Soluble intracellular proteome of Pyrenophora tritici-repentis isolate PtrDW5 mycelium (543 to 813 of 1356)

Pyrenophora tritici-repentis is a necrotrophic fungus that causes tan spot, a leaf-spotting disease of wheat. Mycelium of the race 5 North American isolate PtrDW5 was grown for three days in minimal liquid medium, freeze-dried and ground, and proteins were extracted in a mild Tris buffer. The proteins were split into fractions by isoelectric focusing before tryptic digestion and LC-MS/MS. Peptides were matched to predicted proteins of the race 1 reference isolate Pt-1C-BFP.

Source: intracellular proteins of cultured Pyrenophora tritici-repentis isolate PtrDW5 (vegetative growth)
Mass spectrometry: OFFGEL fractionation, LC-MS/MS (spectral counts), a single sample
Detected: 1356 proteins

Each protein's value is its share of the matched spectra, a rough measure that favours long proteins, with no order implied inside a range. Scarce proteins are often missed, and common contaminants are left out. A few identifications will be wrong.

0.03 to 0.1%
PTRT_00344, Pyrenophora tritici-repentis hypothetical protein (133 aa)
PTRT_00371, Pyrenophora tritici-repentis conserved hypothetical protein (1409 aa)
PTRT_00492, Pyrenophora tritici-repentis dihydroorotate dehydrogenase (366 aa)
PTRT_00544, Pyrenophora tritici-repentis haloacid dehalogenase-like hydrolase (244 aa)
PTRT_00979, Pyrenophora tritici-repentis serine/threonine-protein kinase shk2 (839 aa)
PTRT_00998, Pyrenophora tritici-repentis GTP cyclohydrolase II (519 aa)
PTRT_01009, Pyrenophora tritici-repentis 60S ribosomal protein L33 (110 aa)
PTRT_01936, Pyrenophora tritici-repentis conserved hypothetical protein (602 aa)
PTRT_01980, Pyrenophora tritici-repentis ubiquitin-conjugating enzyme E2-16 kDa (148 aa)
PTRT_02000, Pyrenophora tritici-repentis coatomer subunit alpha (1020 aa)
PTRT_02003, Pyrenophora tritici-repentis tyrosyl-tRNA synthetase (454 aa)
PTRT_02017, Pyrenophora tritici-repentis proteasome subunit beta type-5 precursor (284 aa)
PTRT_02185, Pyrenophora tritici-repentis neuronal-specific septin-3 (376 aa)
PTRT_02276, Pyrenophora tritici-repentis conserved hypothetical protein (242 aa)
PTRT_02459, Pyrenophora tritici-repentis sorbose reductase SOU1 (277 aa)
PTRT_02484, Pyrenophora tritici-repentis bleomycin hydrolase (513 aa)
PTRT_02571, Pyrenophora tritici-repentis nucleolar protein 5A (572 aa)
PTRT_02796, Pyrenophora tritici-repentis conserved hypothetical protein (213 aa)
PTRT_02830, Pyrenophora tritici-repentis Rho-GTPase-activating protein 8 (841 aa)
PTRT_02852, Pyrenophora tritici-repentis structural constituent of cytoskeleton (365 aa)
PTRT_03191, Pyrenophora tritici-repentis 2,3-bisphosphoglycerate-independent phosphoglycerate mutase (521 aa)
PTRT_04213, Pyrenophora tritici-repentis conserved hypothetical protein (171 aa)
PTRT_04373, Pyrenophora tritici-repentis outer mitochondrial membrane protein porin 1 (283 aa)
PTRT_04412, Pyrenophora tritici-repentis MSP domain containing protein (293 aa)
PTRT_04435, Pyrenophora tritici-repentis GTPase activating protein Sec23a (777 aa)
PTRT_04639, Pyrenophora tritici-repentis conserved hypothetical protein (357 aa)
PTRT_04958, Pyrenophora tritici-repentis ThiJ/PfpI family protein (230 aa)
PTRT_05401, Pyrenophora tritici-repentis conserved hypothetical protein (128 aa)
PTRT_05696, Pyrenophora tritici-repentis 60S ribosomal protein L14 (147 aa)
PTRT_05711, Pyrenophora tritici-repentis eukaryotic translation initiation factor 1A (159 aa)
PTRT_06049, Pyrenophora tritici-repentis conserved hypothetical protein (269 aa)
PTRT_06261, Pyrenophora tritici-repentis chitin synthase regulator 3 (815 aa)
PTRT_06326, Pyrenophora tritici-repentis class I alpha-mannosidase 1A (943 aa)
PTRT_06382, Pyrenophora tritici-repentis metacaspase (437 aa)
PTRT_06533, Pyrenophora tritici-repentis proteasome subunit alpha type-4 (254 aa)
PTRT_06792, Pyrenophora tritici-repentis hypothetical protein (420 aa)
PTRT_07110, Pyrenophora tritici-repentis deoxyribose-phosphate aldolase (397 aa)
PTRT_07129, Pyrenophora tritici-repentis nuclear movement protein (191 aa)
PTRT_07147, Pyrenophora tritici-repentis sorting nexin-3 (143 aa)
PTRT_07161, Pyrenophora tritici-repentis conserved hypothetical protein (323 aa)
PTRT_07295, Pyrenophora tritici-repentis conserved hypothetical protein (309 aa)
PTRT_07461, Pyrenophora tritici-repentis eukaryotic translation initiation factor 4E (256 aa)
PTRT_08235, Pyrenophora tritici-repentis synaptobrevin (197 aa)
PTRT_08577, Pyrenophora tritici-repentis pyruvate dehydrogenase E1 component subunit beta (375 aa)
PTRT_08757, Pyrenophora tritici-repentis 60S ribosomal protein L36 (107 aa)
PTRT_08769, Pyrenophora tritici-repentis 60S ribosomal protein L11 (174 aa)
PTRT_08868, Pyrenophora tritici-repentis conserved hypothetical protein (435 aa)
PTRT_08882, Pyrenophora tritici-repentis conserved hypothetical protein (395 aa)
PTRT_09042, Pyrenophora tritici-repentis mitotic checkpoint protein BUB3 (344 aa)
PTRT_09314, Pyrenophora tritici-repentis peptidyl-prolyl cis-trans isomerase ssp1 (195 aa)
PTRT_10051, Pyrenophora tritici-repentis anthranilate synthase component 2 (767 aa)
PTRT_10372, Pyrenophora tritici-repentis conserved hypothetical protein (296 aa)
PTRT_10786, Pyrenophora tritici-repentis zinc-binding oxidoreductase CipB (338 aa)
PTRT_10789, Pyrenophora tritici-repentis heat-stable 19 kDa antigen precursor (137 aa)
PTRT_10838, Pyrenophora tritici-repentis neutral alpha-glucosidase AB precursor (1067 aa)
PTRT_11392, Pyrenophora tritici-repentis conserved hypothetical protein (91 aa)
PTRT_11524, Pyrenophora tritici-repentis conserved hypothetical protein (321 aa)
PTRT_11590, Pyrenophora tritici-repentis hypothetical protein similar to DSBA oxidoreductase (220 aa)
PTRT_11991, Pyrenophora tritici-repentis hypothetical protein (667 aa)

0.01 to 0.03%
PTRT_00018, Pyrenophora tritici-repentis D-galacturonic acid reductase (414 aa)
PTRT_00134, Pyrenophora tritici-repentis beta-Ala-His dipeptidase (477 aa)
PTRT_00163, Pyrenophora tritici-repentis Arp2/3 complex subunit (185 aa)
PTRT_00229, Pyrenophora tritici-repentis predicted protein (243 aa)
PTRT_00254, Pyrenophora tritici-repentis conserved hypothetical protein (158 aa)
PTRT_00273, Pyrenophora tritici-repentis 60S ribosomal protein L16-B (203 aa)
PTRT_00280, Pyrenophora tritici-repentis DNAJ domain containing protein (729 aa)
PTRT_00579, Pyrenophora tritici-repentis actin (197 aa)
PTRT_00589, Pyrenophora tritici-repentis conserved hypothetical protein (836 aa)
PTRT_00657, Pyrenophora tritici-repentis aminomethyltransferase, mitochondrial precursor (366 aa)
PTRT_00668, Pyrenophora tritici-repentis conserved hypothetical protein (457 aa)
PTRT_00670, Pyrenophora tritici-repentis conserved hypothetical protein (354 aa)
PTRT_00675, Pyrenophora tritici-repentis protein transport protein sec13 (304 aa)
PTRT_00711, Pyrenophora tritici-repentis laccase-1 precursor (600 aa)
PTRT_00773, Pyrenophora tritici-repentis conserved hypothetical protein (189 aa)
PTRT_00833, Pyrenophora tritici-repentis U1 snRNP-associated protein Usp104 (777 aa)
PTRT_00868, Pyrenophora tritici-repentis calcium-independent protein kinase C (1177 aa)
PTRT_00881, Pyrenophora tritici-repentis fumarylacetoacetate hydrolase FahA (436 aa)
PTRT_00885, Pyrenophora tritici-repentis conserved hypothetical protein (348 aa)
PTRT_00929, Pyrenophora tritici-repentis GPI anchored CFEM domain containing protein (202 aa)
PTRT_00944, Pyrenophora tritici-repentis agmatinase, mitochondrial precursor (398 aa)
PTRT_00958, Pyrenophora tritici-repentis DNAJ heat shock family protein (373 aa)
PTRT_01017, Pyrenophora tritici-repentis 1,2-dihydroxy-3-keto-5-methylthiopentene dioxygenase (176 aa)
PTRT_01083, Pyrenophora tritici-repentis pyridoxine biosynthesis protein PDX1 (308 aa)
PTRT_01091, Pyrenophora tritici-repentis MATH and UCH domain containing protein (1439 aa)
PTRT_01112, Pyrenophora tritici-repentis 3-oxoacyl-(acyl-carrier-protein) reductase (253 aa)
PTRT_01159, Pyrenophora tritici-repentis endothelin-converting enzyme 1 (754 aa)
PTRT_01182, Pyrenophora tritici-repentis conserved hypothetical protein (247 aa)
PTRT_01193, Pyrenophora tritici-repentis NAD dependent epimerase/dehydratase family protein (354 aa)
PTRT_01283, Pyrenophora tritici-repentis purine nucleoside phosphorylase 1 (320 aa)
PTRT_01459, Pyrenophora tritici-repentis aldose 1-epimerase (393 aa)
PTRT_01484, Pyrenophora tritici-repentis lysophospholipase 3 precursor (576 aa)
PTRT_01631, Pyrenophora tritici-repentis conserved hypothetical protein (321 aa)
PTRT_01765, Pyrenophora tritici-repentis 26S proteasome non-ATPase regulatory subunit 8 (351 aa)
PTRT_01828, Pyrenophora tritici-repentis AhpC/TSA family protein (181 aa)
PTRT_01844, Pyrenophora tritici-repentis NADP-dependent malic enzyme (576 aa)
PTRT_01852, Pyrenophora tritici-repentis conserved hypothetical protein (664 aa)
PTRT_01883, Pyrenophora tritici-repentis cell pattern formation-associated protein stuA (629 aa)
PTRT_01940, Pyrenophora tritici-repentis arginyl-tRNA synthetase (647 aa)
PTRT_01988, Pyrenophora tritici-repentis clathrin light chain (254 aa)
PTRT_02008, Pyrenophora tritici-repentis transcription initiation factor TFIID subunit 12 (644 aa)
PTRT_02082, Pyrenophora tritici-repentis conserved hypothetical protein (193 aa)
PTRT_02145, Pyrenophora tritici-repentis conserved hypothetical protein (325 aa)
PTRT_02179, Pyrenophora tritici-repentis meiotically up-regulated gene 182 protein (237 aa)
PTRT_02207, Pyrenophora tritici-repentis 26S proteasome non-ATPase regulatory subunit 11 (424 aa)
PTRT_02336, Pyrenophora tritici-repentis mitochondrial precursor proteins import receptor (629 aa)
PTRT_02389, Pyrenophora tritici-repentis cell lysis protein-like protein (374 aa)
PTRT_02410, Pyrenophora tritici-repentis carboxypeptidase S1 (581 aa)
PTRT_02454, Pyrenophora tritici-repentis beta-1,3-glucanase (329 aa)
PTRT_02540, Pyrenophora tritici-repentis alpha-centractin (380 aa)
PTRT_02595, Pyrenophora tritici-repentis dipeptidase domain containing protein (523 aa)
PTRT_02670, Pyrenophora tritici-repentis acetyl-CoA acetyltransferase (434 aa)
PTRT_02685, Pyrenophora tritici-repentis multiprotein-bridging factor 1 (159 aa)
PTRT_02690, Pyrenophora tritici-repentis neutral trehalase (730 aa)
PTRT_02693, Pyrenophora tritici-repentis hypothetical protein (121 aa)
PTRT_02862, Pyrenophora tritici-repentis conserved hypothetical protein (384 aa)
PTRT_02975, Pyrenophora tritici-repentis conserved hypothetical protein (275 aa)
PTRT_02989, Pyrenophora tritici-repentis hypothetical protein (113 aa)
PTRT_02996, Pyrenophora tritici-repentis ornithine aminotransferase (481 aa)
PTRT_03023, Pyrenophora tritici-repentis nudix hydrolase 1 (146 aa)
PTRT_03124, Pyrenophora tritici-repentis conserved hypothetical protein (118 aa)
PTRT_03171, Pyrenophora tritici-repentis conserved hypothetical protein (179 aa)
PTRT_03290, Pyrenophora tritici-repentis 26S proteasome non-ATPase regulatory subunit 13 (384 aa)
PTRT_03328, Pyrenophora tritici-repentis ADP-ribosylation factor-binding protein GGA1 (645 aa)
PTRT_03598, Pyrenophora tritici-repentis high affinity glucose transporter (703 aa)
PTRT_03620, Pyrenophora tritici-repentis serine/threonine-protein phosphatase PP2A catalytic subunit (477 aa)
PTRT_03627, Pyrenophora tritici-repentis conserved hypothetical protein (752 aa)
PTRT_03633, Pyrenophora tritici-repentis oxalate decarboxylase oxdD (459 aa)
PTRT_03645, Pyrenophora tritici-repentis O-acetylhomoserine (thiol)-lyase (460 aa)
PTRT_03728, Pyrenophora tritici-repentis GTP-binding protein ypt1 (202 aa)
PTRT_03731, Pyrenophora tritici-repentis UBA/TS-N domain containing protein (1365 aa)
PTRT_03791, Pyrenophora tritici-repentis conserved hypothetical protein (574 aa)
PTRT_03840, Pyrenophora tritici-repentis endosulphine family protein (148 aa)
PTRT_03915, Pyrenophora tritici-repentis hypothetical protein (355 aa)
PTRT_03957, Pyrenophora tritici-repentis hypothetical protein (415 aa)
PTRT_04099, Pyrenophora tritici-repentis GTP-binding protein rho1 precursor (194 aa)
PTRT_04138, Pyrenophora tritici-repentis myo-inositol-1(or 4)-monophosphatase (156 aa)
PTRT_04159, Pyrenophora tritici-repentis 40S ribosomal protein S23 (146 aa)
PTRT_04172, Pyrenophora tritici-repentis 60S acidic ribosomal protein P1 (113 aa)
PTRT_04208, Pyrenophora tritici-repentis non-specific lipid-transfer protein (458 aa)
PTRT_04245, Pyrenophora tritici-repentis 6-hydroxy-D-nicotine oxidase (559 aa)
PTRT_04253, Pyrenophora tritici-repentis O-methyltransferase (402 aa)
PTRT_04261, Pyrenophora tritici-repentis copper radical oxidase (924 aa)
PTRT_04371, Pyrenophora tritici-repentis methionine aminopeptidase 2 (452 aa)
PTRT_04459, Pyrenophora tritici-repentis 14-3-3 protein epsilon (265 aa)
PTRT_04473, Pyrenophora tritici-repentis beta-glucosidase (481 aa)
PTRT_04559, Pyrenophora tritici-repentis proline iminopeptidase (1504 aa)
PTRT_04707, Pyrenophora tritici-repentis deubiquitination-protection protein dph1 (461 aa)
PTRT_04822, Pyrenophora tritici-repentis NADP-dependent leukotriene B4 12-hydroxydehydrogenase (355 aa)
PTRT_04916, Pyrenophora tritici-repentis acetolactate synthase (596 aa)
PTRT_04927, Pyrenophora tritici-repentis RNA-binding La domain containing protein (451 aa)
PTRT_04979, Pyrenophora tritici-repentis conserved hypothetical protein (178 aa)
PTRT_05108, Pyrenophora tritici-repentis mitochondrial intermembrane space import and assembly protein 40 (325 aa)
PTRT_05151, Pyrenophora tritici-repentis conserved hypothetical protein (107 aa)
PTRT_05252, Pyrenophora tritici-repentis acetyl-CoA hydrolase (506 aa)
PTRT_05294, Pyrenophora tritici-repentis conserved hypothetical protein (451 aa)
PTRT_05307, Pyrenophora tritici-repentis ruvB-like DNA helicase (463 aa)
PTRT_05313, Pyrenophora tritici-repentis acetylornithine aminotransferase, mitochondrial precursor (485 aa)
PTRT_05335, Pyrenophora tritici-repentis acetyl-coenzyme A synthetase (669 aa)
PTRT_05371, Pyrenophora tritici-repentis vacuolar ATP synthase subunit E (231 aa)
PTRT_05398, Pyrenophora tritici-repentis 60S ribosomal protein L37a (93 aa)
PTRT_05404, Pyrenophora tritici-repentis glucokinase GLK1 (633 aa)
PTRT_05447, Pyrenophora tritici-repentis inositol-3-phosphate synthase (537 aa)
PTRT_05584, Pyrenophora tritici-repentis hypothetical protein (83 aa)
PTRT_05597, Pyrenophora tritici-repentis ubiquitin-conjugating enzyme E2 N (150 aa)
PTRT_05647, Pyrenophora tritici-repentis urease accessory protein ureG (264 aa)
PTRT_05722, Pyrenophora tritici-repentis meiotically up-regulated gene 190 protein (1219 aa)
PTRT_05762, Pyrenophora tritici-repentis ubiquitin-protein ligase E4 (472 aa)
PTRT_05802, Pyrenophora tritici-repentis short chain dehydrogenase/reductase (292 aa)
PTRT_05805, Pyrenophora tritici-repentis conserved hypothetical protein (98 aa)
PTRT_05836, Pyrenophora tritici-repentis XPG N-terminal domain containing protein (741 aa)
PTRT_05855, Pyrenophora tritici-repentis isoamyl alcohol oxidase (610 aa)
PTRT_05920, Pyrenophora tritici-repentis importin subunit alpha-1 (552 aa)
PTRT_06077, Pyrenophora tritici-repentis 60S ribosomal protein L32-A (132 aa)
PTRT_06121, Pyrenophora tritici-repentis hypothetical protein (245 aa)
PTRT_06147, Pyrenophora tritici-repentis conserved hypothetical protein (487 aa)
PTRT_06177, Pyrenophora tritici-repentis acyl-protein thioesterase 1 (239 aa)
PTRT_06289, Pyrenophora tritici-repentis hypothetical protein (458 aa)
PTRT_06332, Pyrenophora tritici-repentis hypothetical protein (345 aa)
PTRT_06368, Pyrenophora tritici-repentis blue light-inducible protein Bli-3 (205 aa)
PTRT_06432, Pyrenophora tritici-repentis conserved hypothetical protein (105 aa)
PTRT_06529, Pyrenophora tritici-repentis stromal membrane-associated protein (524 aa)
PTRT_06622, Pyrenophora tritici-repentis microsomal cytochrome b5 (136 aa)
PTRT_06752, Pyrenophora tritici-repentis predicted protein (239 aa)
PTRT_06909, Pyrenophora tritici-repentis 4-nitrophenylphosphatase (305 aa)
PTRT_07003, Pyrenophora tritici-repentis conserved hypothetical protein (3008 aa)
PTRT_07043, Pyrenophora tritici-repentis beta-glucosidase 2 precursor (870 aa)
PTRT_07058, Pyrenophora tritici-repentis regucalcin (330 aa)
PTRT_07109, Pyrenophora tritici-repentis 40S ribosomal protein S27 (83 aa)
PTRT_07132, Pyrenophora tritici-repentis conserved hypothetical protein (119 aa)
PTRT_07159, Pyrenophora tritici-repentis xylulose kinase (605 aa)
PTRT_07201, Pyrenophora tritici-repentis ubiquitin carboxyl-terminal hydrolase 10 (871 aa)
PTRT_07277, Pyrenophora tritici-repentis 6-phosphogluconolactonase (262 aa)
PTRT_07327, Pyrenophora tritici-repentis phosphoribosylaminoimidazole-succinocarboxamide synthase (302 aa)
PTRT_07408, Pyrenophora tritici-repentis 60S ribosomal protein L37 (95 aa)
PTRT_07434, Pyrenophora tritici-repentis syntaxin (317 aa)
PTRT_07471, Pyrenophora tritici-repentis WD domain containing protein (735 aa)
PTRT_07476, Pyrenophora tritici-repentis glycylpeptide N-tetradecanoyltransferase (554 aa)
PTRT_07518, Pyrenophora tritici-repentis chitinase 1 precursor (377 aa)
PTRT_07614, Pyrenophora tritici-repentis NAD dependent epimerase/dehydratase family protein (378 aa)
PTRT_07644, Pyrenophora tritici-repentis myosin IC heavy chain (1229 aa)
PTRT_07651, Pyrenophora tritici-repentis 3-hydroxyanthranilate 3,4-dioxygenase (184 aa)
PTRT_07708, Pyrenophora tritici-repentis alpha-mannosidase (1122 aa)
PTRT_07719, Pyrenophora tritici-repentis conserved hypothetical protein (289 aa)
PTRT_07728, Pyrenophora tritici-repentis conserved hypothetical protein (531 aa)
PTRT_07790, Pyrenophora tritici-repentis conserved hypothetical protein (104 aa)
PTRT_07829, Pyrenophora tritici-repentis minor allergen Alt a 7 (205 aa)
PTRT_07868, Pyrenophora tritici-repentis endoplasmic reticulum and nuclear membrane protein Npl4 (656 aa)
PTRT_08067, Pyrenophora tritici-repentis retinol dehydrogenase 12 (330 aa)
PTRT_08089, Pyrenophora tritici-repentis conserved hypothetical protein (214 aa)
PTRT_08164, Pyrenophora tritici-repentis peroxisomal multifunctional enzyme type 2 (313 aa)
PTRT_08180, Pyrenophora tritici-repentis uricase (301 aa)
PTRT_08185, Pyrenophora tritici-repentis 3-oxoacyl-(acyl-carrier-protein) reductase (291 aa)
PTRT_08187, Pyrenophora tritici-repentis 40S ribosomal protein S28 (69 aa)
PTRT_08370, Pyrenophora tritici-repentis hypothetical protein (196 aa)
PTRT_08485, Pyrenophora tritici-repentis major royal jelly protein (419 aa)
PTRT_08522, Pyrenophora tritici-repentis conserved hypothetical protein (89 aa)
PTRT_08551, Pyrenophora tritici-repentis stress response protein Rds1 (507 aa)
PTRT_08576, Pyrenophora tritici-repentis sterol 24-C-methyltransferase (Delta(24)-sterol C-methyltransferase) (371 aa)
PTRT_08746, Pyrenophora tritici-repentis 6,7-dimethyl-8-ribityllumazine synthase (208 aa)
PTRT_08770, Pyrenophora tritici-repentis conserved hypothetical protein (222 aa)
PTRT_08789, Pyrenophora tritici-repentis eukaryotic translation initiation factor 2 subunit 3 (501 aa)
PTRT_08818, Pyrenophora tritici-repentis betaine aldehyde dehydrogenase 2 (469 aa)
PTRT_08852, Pyrenophora tritici-repentis conserved hypothetical protein (622 aa)
PTRT_08858, Pyrenophora tritici-repentis glyoxylate reductase (340 aa)
PTRT_08880, Pyrenophora tritici-repentis prolyl-tRNA synthetase 2 (563 aa)
PTRT_08964, Pyrenophora tritici-repentis glycolipid 2-alpha-mannosyltransferase (405 aa)
PTRT_08965, Pyrenophora tritici-repentis topoisomerase II-associated protein PAT1 (858 aa)
PTRT_09022, Pyrenophora tritici-repentis serine/threonine-protein phosphatase PP2A catalytic subunit (330 aa)
PTRT_09187, Pyrenophora tritici-repentis 26S proteasome regulatory subunit RPN1 (135 aa)
PTRT_09191, Pyrenophora tritici-repentis NADPH-cytochrome P450 reductase (697 aa)
PTRT_09229, Pyrenophora tritici-repentis conserved hypothetical protein (281 aa)
PTRT_09376, Pyrenophora tritici-repentis epoxide hydrolase (348 aa)
PTRT_09406, Pyrenophora tritici-repentis hypothetical protein (256 aa)
PTRT_09620, Pyrenophora tritici-repentis peroxisomal 2,4-dienoyl-CoA reductase (306 aa)
PTRT_09623, Pyrenophora tritici-repentis ADP-ribosylation factor GTPase-activating protein 1 (425 aa)
PTRT_09674, Pyrenophora tritici-repentis retromer complex subunit Vps17 (600 aa)
PTRT_09726, Pyrenophora tritici-repentis reduced viability upon starvation protein 167 (426 aa)
PTRT_09797, Pyrenophora tritici-repentis alcohol dehydrogenase (352 aa)
PTRT_09809, Pyrenophora tritici-repentis M protein repeat protein (578 aa)
PTRT_09939, Pyrenophora tritici-repentis phospholipase D Active site motif protein (1003 aa)
PTRT_09949, Pyrenophora tritici-repentis hypothetical protein (101 aa)
PTRT_09953, Pyrenophora tritici-repentis uracil-5-carboxylate decarboxylase (363 aa)
PTRT_10106, Pyrenophora tritici-repentis epsin-3 (508 aa)
PTRT_10246, Pyrenophora tritici-repentis conserved hypothetical protein (371 aa)
PTRT_10264, Pyrenophora tritici-repentis peptide methionine sulfoxide reductase msrB/msrA (185 aa)
PTRT_10312, Pyrenophora tritici-repentis alpha-L-arabinofuranosidase II (367 aa)
PTRT_10321, Pyrenophora tritici-repentis alkaline phosphatase (599 aa)
PTRT_10343, Pyrenophora tritici-repentis epoxide hydrolase 1 (399 aa)
PTRT_10368, Pyrenophora tritici-repentis extradiol ring-cleavage dioxygenase (281 aa)
PTRT_10632, Pyrenophora tritici-repentis salicylaldehyde dehydrogenase (493 aa)
PTRT_10644, Pyrenophora tritici-repentis 2,5-diketo-D-gluconic acid reductase A (289 aa)
PTRT_10670, Pyrenophora tritici-repentis phosphoribosylformylglycinamidine cyclo-ligase (711 aa)
PTRT_10687, Pyrenophora tritici-repentis pyrazinamidase/nicotinamidase (149 aa)
PTRT_10976, Pyrenophora tritici-repentis conserved hypothetical protein (313 aa)
PTRT_11040, Pyrenophora tritici-repentis hypothetical protein (421 aa)
PTRT_11076, Pyrenophora tritici-repentis phospholipase/Carboxylesterase superfamily protein (245 aa)
PTRT_11096, Pyrenophora tritici-repentis NOT2 family protein (484 aa)
PTRT_11151, Pyrenophora tritici-repentis 6-phosphogluconate dehydrogenase 2 (313 aa)
PTRT_11199, Pyrenophora tritici-repentis hypothetical protein (99 aa)
PTRT_11237, Pyrenophora tritici-repentis serine/threonine-protein kinase YPK2/YKR2 (624 aa)
PTRT_11298, Pyrenophora tritici-repentis arf GTPase activating protein (478 aa)
PTRT_11326, Pyrenophora tritici-repentis myosin light polypeptide 6 (158 aa)
PTRT_11366, Pyrenophora tritici-repentis predicted protein (232 aa)
PTRT_11451, Pyrenophora tritici-repentis lysyl-tRNA synthetase (602 aa)
PTRT_11454, Pyrenophora tritici-repentis lactonase (400 aa)
PTRT_11478, Pyrenophora tritici-repentis NAD-specific glutamate dehydrogenase (1069 aa)
PTRT_11601, Pyrenophora tritici-repentis Sulfide:quinone oxidoreductase, mitochondrial precursor (453 aa)
PTRT_11608, Pyrenophora tritici-repentis conserved hypothetical protein (92 aa)
PTRT_11666, Pyrenophora tritici-repentis oligosaccharyltransferase alpha subunit (496 aa)
PTRT_11905, Pyrenophora tritici-repentis peptidyl-prolyl cis-trans isomerase H (182 aa)
PTRT_12013, Pyrenophora tritici-repentis aflatoxin biosynthesis ketoreductase nor-1 (267 aa)